Sulfite reductase [NADPH] flavoprotein alpha-component (cysJ) in Zymomonas mobilis [Q5NRM1]

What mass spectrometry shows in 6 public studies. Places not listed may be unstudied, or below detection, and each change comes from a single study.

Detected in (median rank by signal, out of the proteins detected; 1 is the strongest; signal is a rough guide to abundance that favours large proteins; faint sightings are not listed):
cultured cells; #190 of 1500 (6 studies, 140 to 230)

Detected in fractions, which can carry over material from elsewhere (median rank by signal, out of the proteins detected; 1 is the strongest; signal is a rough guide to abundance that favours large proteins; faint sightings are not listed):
cultured cells, culture medium; #240 of 1200 (1 study)

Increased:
cell pellets of Zymomonas mobilis ZM4 expressing Caulobacter crescentus glycosyl hydrolase GH3; cellobiose-adapted growth vs glucose growth: 1.7-fold (n=3)
Zymomonas mobilis ZM4 cells grown in rich medium with glucose; aerobic vs anaerobic growth, rich medium, growth phase: 2.4-fold (n=3)
Zymomonas mobilis ZM4 cells grown in rich medium with glucose; aerobic vs anaerobic growth, rich medium, stationary phase: 2.8-fold (n=3)